## SHE4, SWI5-dependent HO expression protein 4, Saccharomyces cerevisiae [P51534]

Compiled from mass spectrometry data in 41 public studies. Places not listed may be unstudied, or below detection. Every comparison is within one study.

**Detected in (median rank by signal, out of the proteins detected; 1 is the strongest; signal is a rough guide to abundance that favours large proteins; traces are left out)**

• meiotic cells	#940 of 2600 (1 study)
• cultured cells	#2000 of 3700 (37 studies, middle half 1700 to 2300)

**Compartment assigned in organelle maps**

• cytosol	yeast cells

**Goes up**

• wild-type Saccharomyces cerevisiae cells grown in SCD medium; tunicamycin (4 h) vs untreated: 2.5x (n=4)
• wild-type Saccharomyces cerevisiae cells grown in SCD medium; tunicamycin (4 h) vs untreated, in rpn4 deletion cells: 1.9x (n=4)
• whole-cell homogenate of Saccharomyces cerevisiae (strain SSY122) cells grown in SCD medium; 8 mM DTT (2 h) vs untreated: 7.1x (n=3)
• whole-cell homogenate of Saccharomyces cerevisiae (strain SSY122) cells grown in SCD medium; 2 ug/ml tunicamycin (3 h) vs untreated: 5.4x (n=3)
• Saccharomyces cerevisiae cells; ethanol vs glucose as carbon source, wild type: 5.3x (n=4)

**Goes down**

• soluble fraction of Saccharomyces cerevisiae cultures; 46 °C for 30 min vs 25 °C: quantified only in 25 °C (n=3)

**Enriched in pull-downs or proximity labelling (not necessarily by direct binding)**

• anti-ALFA pull-downs from Saccharomyces cerevisiae cells; ALFA-tagged Lcb1 lacking transmembrane helix 1 pull-down vs untagged control pull-down: 2.2x (n=3)

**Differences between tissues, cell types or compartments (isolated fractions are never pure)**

• Saccharomyces cerevisiae cells expressing Elo3 bait grown in SCD complete medium; Elo3-isolated ER membranes vs whole cell lysate: 1.8x higher (n=3)
• Saccharomyces cerevisiae cells expressing Rtn1 bait grown in SCD complete medium; Rtn1-isolated ER membranes vs whole cell lysate: 1.9x higher (n=3)